## Equus caballus GSTM3 – Glutathione S-transferase

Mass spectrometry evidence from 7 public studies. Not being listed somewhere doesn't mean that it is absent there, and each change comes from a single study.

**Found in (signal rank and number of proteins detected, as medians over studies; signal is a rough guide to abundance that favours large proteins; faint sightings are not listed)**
common digital extensor tendon | rank 300 of 3800 (1 study)
superficial digital flexor tendon | rank 330 of 4600 (1 study)
myofibroblasts | rank 300 of 3200 (1 study)
right atrium | rank 340 of 3900 (2 studies, 240 to 440)
deep digital flexor tendon | rank 380 of 3900 (1 study)
articular cartilage | rank 370 of 3000 (1 study)
right ventricle | rank 630 of 4600 (1 study)
left atrium | rank 510 of 3100 (3 studies, 240 to 580)
endometrium | rank 450 of 2000 (1 study)
left ventricle | rank 820 of 3600 (2 studies, 400 to 1200)